## FTN_1458 DUF3833 domain-containing protein, Francisella tularensis

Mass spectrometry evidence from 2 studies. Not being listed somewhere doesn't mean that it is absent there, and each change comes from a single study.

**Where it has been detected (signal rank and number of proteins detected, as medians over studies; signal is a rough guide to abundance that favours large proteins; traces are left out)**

cultured cells	rank 590 of 1300 (1 study)

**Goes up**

lpxD1 null mutant vs wild type, both at 18 °C [membrane-enriched fraction of Francisella tularensis subsp. novicida U112 cultures]: 2.2× (n=3)
lpxD1 null mutant vs wild type, both at 21 °C [membrane-enriched fraction of Francisella tularensis subsp. novicida U112 cultures]: 1.7× (n=3)
lpxD1 null mutant vs wild type, both at 25 °C [membrane-enriched fraction of Francisella tularensis subsp. novicida U112 cultures]: 1.8× (n=3)